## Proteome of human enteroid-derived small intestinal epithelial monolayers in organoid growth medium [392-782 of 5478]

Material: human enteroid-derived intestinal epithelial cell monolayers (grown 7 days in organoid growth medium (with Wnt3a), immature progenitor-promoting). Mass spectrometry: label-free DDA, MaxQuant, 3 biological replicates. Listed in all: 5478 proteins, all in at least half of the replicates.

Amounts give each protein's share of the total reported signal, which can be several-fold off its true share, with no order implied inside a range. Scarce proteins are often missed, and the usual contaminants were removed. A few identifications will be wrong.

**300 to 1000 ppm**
* ABCC3, ATP-binding cassette sub-family C member 3
* ACSL1, Long-chain-fatty-acid--CoA ligase 1
* AKR1A1, Aldo-keto reductase family 1 member A1
* AKR1B10, Aldo-keto reductase family 1 member B10
* AKR1C1, Aldo-keto reductase family 1 member C1
* ALDH1B1, Aldehyde dehydrogenase X, mitochondrial
* ALDH3A1, Aldehyde dehydrogenase, dimeric NADP-preferring
* ANP32A, Acidic leucine-rich nuclear phosphoprotein 32 family member A
* APEH, Acylamino-acid-releasing enzyme
* APEX1, DNA repair nuclease/redox regulator APEX1
* ARL6IP5, PRA1 family protein 3
* ATP1B1, Sodium/potassium-transporting ATPase subunit beta-1
* ATP6V1A, V-type proton ATPase catalytic subunit A
* ATP6V1B2, V-type proton ATPase subunit B, brain isoform
* BLVRB, Flavin reductase (NADPH)
* CDH1, Cadherin-1
* CKB, Creatine kinase B-type
* COPB2, Coatomer subunit beta'
* COX5A, Cytochrome c oxidase subunit 5A, mitochondrial
* CPNE3, Copine-3
* CSTB, Cystatin-B
* CYB5R3, NADH-cytochrome b5 reductase 3
* DCTN2, Dynactin subunit 2
* DDAH1, N(G),N(G)-dimethylarginine dimethylaminohydrolase 1
* DDX1, ATP-dependent RNA helicase DDX1
* DIAPH1, Protein diaphanous homolog 1
* DNM1L, Dynamin-1-like protein
* EEF1D, Elongation factor 1-delta
* EIF4G1, Eukaryotic translation initiation factor 4 gamma 1
* EIF4H, Eukaryotic translation initiation factor 4H
* EPS8L3, Epidermal growth factor receptor kinase substrate 8-like protein 3
* ERMP1, Endoplasmic reticulum metallopeptidase 1
* ERP44, Endoplasmic reticulum resident protein 44
* FARSA, Phenylalanine--tRNA ligase alpha subunit
* FARSB, Phenylalanine--tRNA ligase beta subunit
* GALE, UDP-glucose 4-epimerase
* GART, Trifunctional purine biosynthetic protein adenosine-3
* GATM, Glycine amidinotransferase, mitochondrial
* GFPT1, Glutamine--fructose-6-phosphate aminotransferase [isomerizing] 1
* GNB1, Guanine nucleotide-binding protein G(I)/G(S)/G(T) subunit beta-1
* GOT1, Aspartate aminotransferase, cytoplasmic
* GSR, Glutathione reductase, mitochondrial
* H1-5, Histone H1.5
* H2AC6/H2AC14/H2AC12/…, Histone H2A type 1-C
* H2AZ1/H2AZ2, Histone H2A.Z
* HDLBP, Vigilin
* HK1, Hexokinase-1
* HKDC1, Hexokinase HKDC1
* HNRNPA3, Heterogeneous nuclear ribonucleoprotein A3
* HNRNPC, Heterogeneous nuclear ribonucleoproteins C1/C2
* HNRNPF, Heterogeneous nuclear ribonucleoprotein F
* HNRNPM, Heterogeneous nuclear ribonucleoprotein M
* HSD17B2, 17-beta-hydroxysteroid dehydrogenase type 2
* HSPE1-MOB4, 10 kDa heat shock protein, mitochondrial
* IARS2, Isoleucine--tRNA ligase, mitochondrial
* IQGAP2, Ras GTPase-activating-like protein IQGAP2
* ITPR3, Inositol 1,4,5-trisphosphate-gated calcium channel ITPR3
* KIF5B, Kinesin-1 heavy chain
* KRT20, Keratin, type I cytoskeletal 20
* LAP3, Cytosol aminopeptidase
* LARS1, Leucine--tRNA ligase, cytoplasmic
* LGALS3, Galectin-3
* LIMA1, LIM domain and actin-binding protein 1
* LSS, Lanosterol synthase
* MAP4, Microtubule-associated protein 4
* MRPS26, Small ribosomal subunit protein mS26
* MT-CO2, Cytochrome c oxidase subunit 2
* MYH10, Myosin-10
* MYO1C, Unconventional myosin-Ic
* MYO6, Unconventional myosin-VI
* NAP1L4, Nucleosome assembly protein 1-like 4
* NDUFS1, NADH-ubiquinone oxidoreductase 75 kDa subunit, mitochondrial
* NSDHL, Sterol-4-alpha-carboxylate 3-dehydrogenase, decarboxylating
* NUMA1, Nuclear mitotic apparatus protein 1
* PA2G4, Proliferation-associated protein 2G4
* PARP1, Poly [ADP-ribose] polymerase 1
* PARP4, Protein mono-ADP-ribosyltransferase PARP4
* PCBP1, Poly(rC)-binding protein 1
* PGLS, 6-phosphogluconolactonase
* PICALM, Phosphatidylinositol-binding clathrin assembly protein
* PLIN3, Perilipin-3
* POF1B, Protein POF1B
* PPA2, Inorganic pyrophosphatase 2, mitochondrial
* PPIB, Peptidyl-prolyl cis-trans isomerase B
* PPL, Periplakin
* PPP2R2A, Serine/threonine-protein phosphatase 2A 55 kDa regulatory subunit B alpha isoform
* PRKAR2A, cAMP-dependent protein kinase type II-alpha regulatory subunit
* PRKCSH, Glucosidase 2 subunit beta
* PSAT1, Phosphoserine aminotransferase
* PSMA1, Proteasome subunit alpha type-1
* PSMA5, Proteasome subunit alpha type-5
* PSMB7, Proteasome subunit beta type-7
* PSMC3, 26S proteasome regulatory subunit 6A
* PSMC4, 26S proteasome regulatory subunit 6B
* PSMC5, 26S proteasome regulatory subunit 8
* PSMC6, 26S proteasome regulatory subunit 10B
* PTGES3, Prostaglandin E synthase 3
* PUDP, Pseudouridine-5'-phosphatase
* PYCARD, Apoptosis-associated speck-like protein containing a CARD
* QARS1, Glutamine--tRNA ligase
* QPRT, Nicotinate-nucleotide pyrophosphorylase [carboxylating]
* RAB11B, Ras-related protein Rab-11B
* RAD23B, UV excision repair protein RAD23 homolog B
* RAN, GTP-binding nuclear protein Ran
* RHOA, Transforming protein RhoA
* RNPEP, Aminopeptidase B
* RPL10/RPL10L, Large ribosomal subunit protein uL16
* RPL12, Large ribosomal subunit protein uL11
* RPL17, Large ribosomal subunit protein uL22
* RPL5, Large ribosomal subunit protein uL18
* RPL6, Large ribosomal subunit protein eL6
* RPLP2, Large ribosomal subunit protein P2
* RPS3, Small ribosomal subunit protein uS3
* RPS8, Small ribosomal subunit protein eS8
* RUVBL1, RuvB-like 1
* S100A10, Protein S100-A10
* SAR1A, Small COPII coat GTPase SAR1A
* SARS1, Serine--tRNA ligase, cytoplasmic
* SCD, Stearoyl-CoA desaturase
* SCP2, Sterol carrier protein 2
* SEC23A, Protein transport protein Sec23A
* SEPTIN2, Septin-2
* SERBP1, SERPINE1 mRNA-binding protein 1
* SERPINB5, Serpin B5
* SERPINB9, Serpin B9
* SET/SETSIP, Protein SET
* SLC2A1, Solute carrier family 2, facilitated glucose transporter member 1
* SMS, Spermine synthase
* TALDO1, Transaldolase
* TSN, Translin
* TTLL12, Tubulin--tyrosine ligase-like protein 12
* TWF2, Twinfilin-2
* TXNRD1, Thioredoxin reductase 1, cytoplasmic
* UBA6, Ubiquitin-like modifier-activating enzyme 6
* UBE2D3, Ubiquitin-conjugating enzyme E2 D3
* UBE2N, Ubiquitin-conjugating enzyme E2 N
* UGT1A6, UDP-glucuronosyltransferase 1A6
* UQCRC2, Cytochrome b-c1 complex subunit 2, mitochondrial
* USP5, Ubiquitin carboxyl-terminal hydrolase 5
* VARS1, Valine--tRNA ligase
* VILL, Villin-like protein
* VPS35, Vacuolar protein sorting-associated protein 35
* XPNPEP1, Xaa-Pro aminopeptidase 1
* YARS1, Tyrosine--tRNA ligase, cytoplasmic
* YWHAH, 14-3-3 protein eta

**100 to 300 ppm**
* ABCE1, ATP-binding cassette sub-family E member 1
* ABHD10, Palmitoyl-protein thioesterase ABHD10, mitochondrial
* ACACA, Acetyl-CoA carboxylase 1
* ACAT1, Acetyl-CoA acetyltransferase, mitochondrial
* ACTR2, Actin-related protein 2
* ACY1, Aminoacylase-1
* ADD1, Alpha-adducin
* ADH5, Alcohol dehydrogenase class-3
* AGPS, Alkyldihydroxyacetonephosphate synthase, peroxisomal
* AHSA1, Activator of 90 kDa heat shock protein ATPase homolog 1
* AK3, GTP:AMP phosphotransferase AK3, mitochondrial
* AKR7A2, Aflatoxin B1 aldehyde reductase member 2
* AP1G1, AP-1 complex subunit gamma-1
* AP2A1, AP-2 complex subunit alpha-1
* AP2A2, AP-2 complex subunit alpha-2
* ARCN1, Coatomer subunit delta
* ARHGAP1, Rho GTPase-activating protein 1
* ARL1, ADP-ribosylation factor-like protein 1
* ARPC3, Actin-related protein 2/3 complex subunit 3
* ARPC4, Actin-related protein 2/3 complex subunit 4
* ASPH, Aspartyl/asparaginyl beta-hydroxylase
* ASS1, Argininosuccinate synthase
* ATP5F1C, ATP synthase F(1) complex subunit gamma, mitochondrial
* ATP5PB, ATP synthase peripheral stalk subunit b, mitochondrial
* ATP5PD, ATP synthase peripheral stalk subunit d, mitochondrial
* B4DLN1, Mitochondrial dicarboxylate carrier
* BID, BH3-interacting domain death agonist
* CA12, Carbonic anhydrase 12
* CA2, Carbonic anhydrase 2
* CAD, Multifunctional protein CAD
* CALB2, Calretinin
* CALU, Calumenin
* CAMK2D, Calcium/calmodulin-dependent protein kinase type II subunit delta
* CAPZA2, F-actin-capping protein subunit alpha-2
* CASK, Peripheral plasma membrane protein CASK
* CD2AP, CD2-associated protein
* CLIC3, Chloride intracellular channel protein 3
* CNN3, Calponin-3
* CORO1C, Coronin-1C
* CPT2, Carnitine O-palmitoyltransferase 2, mitochondrial
* CRYZ, Quinone oxidoreductase
* CTNNB1, Catenin beta-1
* CYC1, Cytochrome c1, heme protein, mitochondrial
* CYFIP1, Cytoplasmic FMR1-interacting protein 1
* CYP2S1, Cytochrome P450 2S1
* DCTN1, Dynactin subunit 1
* DDB1, DNA damage-binding protein 1
* DDX17, Probable ATP-dependent RNA helicase DDX17
* DLAT, Dihydrolipoyllysine-residue acetyltransferase component of pyruvate dehydrogenase complex, mitochondrial
* DLD, Dihydrolipoyl dehydrogenase, mitochondrial
* DLST, Dihydrolipoyllysine-residue succinyltransferase component of 2-oxoglutarate dehydrogenase complex, mitochondrial
* DNAJA2, DnaJ homolog subfamily A member 2
* DNPEP, Aspartyl aminopeptidase
* DYNC1I2, Cytoplasmic dynein 1 intermediate chain 2
* DYNC1LI2, Cytoplasmic dynein 1 light intermediate chain 2
* EFTUD2, 116 kDa U5 small nuclear ribonucleoprotein component
* EHD1, EH domain-containing protein 1
* EIF2S1, Eukaryotic translation initiation factor 2 subunit 1
* EIF2S3/EIF2S3B, Eukaryotic translation initiation factor 2 subunit 3
* EIF3C/EIF3CL, Eukaryotic translation initiation factor 3 subunit C
* EIF3E, Eukaryotic translation initiation factor 3 subunit E
* EIF3F, Eukaryotic translation initiation factor 3 subunit F
* EIF3M, Eukaryotic translation initiation factor 3 subunit M
* EIF4A2, Eukaryotic initiation factor 4A-II
* EIF4A3, Eukaryotic initiation factor 4A-III
* EML4, Echinoderm microtubule-associated protein-like 4
* EPB41L2, Band 4.1-like protein 2
* EPHX1, Epoxide hydrolase 1
* EPS8L2, Epidermal growth factor receptor kinase substrate 8-like protein 2
* FAF2, FAS-associated factor 2
* FDXR, NADPH:adrenodoxin oxidoreductase, mitochondrial
* FKBP4, Peptidyl-prolyl cis-trans isomerase FKBP4
* FLII, Protein flightless-1 homolog
* G6PD, Glucose-6-phosphate 1-dehydrogenase
* GBE1, 1,4-alpha-glucan-branching enzyme
* GLOD4, Glyoxalase domain-containing protein 4
* GLRX3, Glutaredoxin-3
* GLS, Glutaminase kidney isoform, mitochondrial
* GLUD1/GLUD2, Glutamate dehydrogenase 1, mitochondrial
* GNA11, Guanine nucleotide-binding protein subunit alpha-11
* GNB2, Guanine nucleotide-binding protein G(I)/G(S)/G(T) subunit beta-2
* GNPAT, Dihydroxyacetone phosphate acyltransferase
* GOT2, Aspartate aminotransferase, mitochondrial
* GPD2, Glycerol-3-phosphate dehydrogenase, mitochondrial
* GSS, Glutathione synthetase
* GSTM2, Glutathione S-transferase Mu 2
* GSTM4, Glutathione S-transferase Mu 4
* HARS1, Histidine--tRNA ligase, cytoplasmic
* HEXA, Beta-hexosaminidase subunit alpha
* HINT1, Adenosine 5'-monophosphoramidase HINT1
* HMGB1/HMGB1P1, High mobility group protein B1
* HMGCL, Hydroxymethylglutaryl-CoA lyase, mitochondrial
* HNRNPD, Heterogeneous nuclear ribonucleoprotein D0
* HNRNPDL, Heterogeneous nuclear ribonucleoprotein D-like
* HNRNPR, Heterogeneous nuclear ribonucleoprotein R
* HNRNPUL2, Heterogeneous nuclear ribonucleoprotein U-like protein 2
* HPRT1, Hypoxanthine-guanine phosphoribosyltransferase
* HSD17B10, 3-hydroxyacyl-CoA dehydrogenase type-2
* HSDL2, Hydroxysteroid dehydrogenase-like protein 2
* HSPA4L, Heat shock 70 kDa protein 4L
* HSPB1, Heat shock protein beta-1
* HSPE1, 10 kDa heat shock protein, mitochondrial
* HSPH1, Heat shock protein 105 kDa
* IDH3A, Isocitrate dehydrogenase [NAD] subunit alpha, mitochondrial
* IDI1, Isopentenyl-diphosphate Delta-isomerase 1
* ILF2, Interleukin enhancer-binding factor 2
* ILF3, Interleukin enhancer-binding factor 3
* ILVBL, 2-hydroxyacyl-CoA lyase 2
* IMPDH2, Inosine-5'-monophosphate dehydrogenase 2
* IPO9, Importin-9
* KARS1, Lysine--tRNA ligase
* KHDRBS1, KH domain-containing, RNA-binding, signal transduction-associated protein 1
* KPNA4, Importin subunit alpha-3
* KTN1, Kinectin
* LAMB3, Laminin subunit beta-3
* LASP1, LIM and SH3 domain protein 1
* LIN7C, Protein lin-7 homolog C
* LMNB2, Lamin-B2
* LMO7, LIM domain only protein 7
* LPCAT4, Lysophospholipid acyltransferase LPCAT4
* LRBA, Lipopolysaccharide-responsive and beige-like anchor protein
* LRRC1, Leucine-rich repeat-containing protein 1
* LRRC59, Leucine-rich repeat-containing protein 59
* M0QYT0, RRM domain-containing protein
* MACF1, Microtubule actin crosslinking factor 1
* MAPRE1, Microtubule-associated protein RP/EB family member 1
* MARS1, Methionine--tRNA ligase, cytoplasmic
* ME1, NADP-dependent malic enzyme
* ME2, NAD-dependent malic enzyme, mitochondrial
* MISP, Mitotic interactor and substrate of PLK1
* MLEC, Malectin
* MPST, 3-mercaptopyruvate sulfurtransferase
* MTCH2, Mitochondrial carrier homolog 2
* MVD, Diphosphomevalonate decarboxylase
* MYO1D, Unconventional myosin-Id
* MYO5B, Unconventional myosin-Vb
* NANS, N-acetylneuraminate-9-phosphate synthase
* NAP1L1, Nucleosome assembly protein 1-like 1
* NARS1, Asparagine--tRNA ligase, cytoplasmic
* NCKAP1, Nck-associated protein 1
* NDUFA9, NADH dehydrogenase [ubiquinone] 1 alpha subcomplex subunit 9, mitochondrial
* NHERF1, Na(+)/H(+) exchange regulatory cofactor NHE-RF1
* NOMO2/NOMO3, BOS complex subunit NOMO2
* NONO, Non-POU domain-containing octamer-binding protein
* NOP56, Nucleolar protein 56
* NOP58, Nucleolar protein 58
* NT5C2, Cytosolic purine 5'-nucleotidase
* NUTF2, Nuclear transport factor 2
* OXSR1, Serine/threonine-protein kinase OSR1
* P4HA2, Prolyl 4-hydroxylase subunit alpha-2
* PCBP2, Poly(rC)-binding protein 2
* PCK2, Phosphoenolpyruvate carboxykinase [GTP], mitochondrial
* PCYOX1, Prenylcysteine oxidase 1
* PDLIM4, PDZ and LIM domain protein 4
* PGRMC1, Membrane-associated progesterone receptor component 1
* PHPT1, 14 kDa phosphohistidine phosphatase
* PKP3, Plakophilin-3
* PLCB3, 1-phosphatidylinositol 4,5-bisphosphate phosphodiesterase beta-3
* PLOD2, Procollagen-lysine,2-oxoglutarate 5-dioxygenase 2
* PLS3, Plastin-3
* PLXNB2, Plexin-B2
* PPP1R7, Protein phosphatase 1 regulatory subunit 7
* PPP2CB, Serine/threonine-protein phosphatase 2A catalytic subunit beta isoform
* PRMT5, Protein arginine N-methyltransferase 5
* PRPS2, Ribose-phosphate pyrophosphokinase 2
* PRSS8, Prostasin
* PSMA4, Proteasome subunit alpha type-4
* PSMA6, Proteasome subunit alpha type-6
* PSMA7, Proteasome subunit alpha type-7
* PSMB1, Proteasome subunit beta type-1
* PSMB3, Proteasome subunit beta type-3
* PSMB4, Proteasome subunit beta type-4
* PSMC1, 26S proteasome regulatory subunit 4
* PSMC2, 26S proteasome regulatory subunit 7
* PSMD12, 26S proteasome non-ATPase regulatory subunit 12
* PSMD13, 26S proteasome non-ATPase regulatory subunit 13
* PSMD3, 26S proteasome non-ATPase regulatory subunit 3
* PSMD7, 26S proteasome non-ATPase regulatory subunit 7
* PTGR1, Prostaglandin reductase 1
* RAB10, Ras-related protein Rab-10
* RAC1/RAC3, Ras-related C3 botulinum toxin substrate 1
* RALB, Ras-related protein Ral-B
* RCN1, Reticulocalbin-1
* RDH11, Retinol dehydrogenase 11
* RPL10A, Large ribosomal subunit protein uL1
* RPL11, Large ribosomal subunit protein uL5
* RPL13A, Large ribosomal subunit protein uL13
* RPL23A, Large ribosomal subunit protein uL23
* RPS11, Small ribosomal subunit protein uS17
* RPS13, Small ribosomal subunit protein uS15
* RPS16, Small ribosomal subunit protein uS9
* RPS18, Small ribosomal subunit protein uS13
* RPS26/RPS26P11, Small ribosomal subunit protein eS26
* RPS28, Small ribosomal subunit protein eS28
* RPS6, Small ribosomal subunit protein eS6
* RPS9, Small ribosomal subunit protein uS4
* RTCB, RNA-splicing ligase RtcB homolog
* RTN4, Reticulon-4
* RTRAF, RNA transcription, translation and transport factor protein
* SCARB2, Lysosome membrane protein 2
* SEC22B, Vesicle-trafficking protein SEC22b
* SEC24C, Protein transport protein Sec24C
* SEC31A, Protein transport protein Sec31A
* SEPTIN7, Septin-7
* SEPTIN9, Septin-9
* SF3B3, Splicing factor 3B subunit 3
* SFPQ, Splicing factor, proline- and glutamine-rich
* SLC25A1, Tricarboxylate transport protein, mitochondrial
* SLC25A13, Electrogenic aspartate/glutamate antiporter SLC25A13, mitochondrial
* SLC25A5, ADP/ATP translocase 2
* SLK, STE20-like serine/threonine-protein kinase
* SNRPD1, Small nuclear ribonucleoprotein Sm D1
* SNRPE, Small nuclear ribonucleoprotein E
* SQOR, Sulfide:quinone oxidoreductase, mitochondrial
* SRP14, Signal recognition particle 14 kDa protein
* SSB, Lupus La protein
* SULT1A4/SULT1A3, Sulfotransferase 1A4
* SYNE2, Nesprin-2
* TARDBP, TAR DNA-binding protein 43
* TECR, Very-long-chain enoyl-CoA reductase
* TFRC, Transferrin receptor protein 1
* TINAGL1, Tubulointerstitial nephritis antigen-like
* TJP2, Tight junction protein 2
* TKFC, Triokinase/FMN cyclase
* TM9SF3, Transmembrane 9 superfamily member 3
* TMED10, Transmembrane emp24 domain-containing protein 10
* TNPO1, Transportin-1
* TOM1L2, TOM1-like protein 2
* TOMM70, Mitochondrial import receptor subunit TOM70
* TRAP1, Heat shock protein 75 kDa, mitochondrial
* TRIM25, E3 ubiquitin/ISG15 ligase TRIM25
* TRIM28, Transcription intermediary factor 1-beta
* TSPAN8, Tetraspanin-8
* TTC38, Tetratricopeptide repeat protein 38
* TTN, Titin
* TUBA4A, Tubulin alpha-4A chain
* U2AF2, Splicing factor U2AF 65 kDa subunit
* UBE2I, SUMO-conjugating enzyme UBC9
* UBE2K, Ubiquitin-conjugating enzyme E2 K
* UBQLN1, Ubiquilin-1
* UFL1, E3 UFM1-protein ligase 1
* UGT1A10/UGT1A8/UGT1A7/…, UDP-glucuronosyltransferase 1A10
* UQCRC1, Cytochrome b-c1 complex subunit 1, mitochondrial
* USO1, General vesicular transport factor p115
* USP9X, Ubiquitin carboxyl-terminal hydrolase 9X
* VDAC3, Non-selective voltage-gated ion channel VDAC3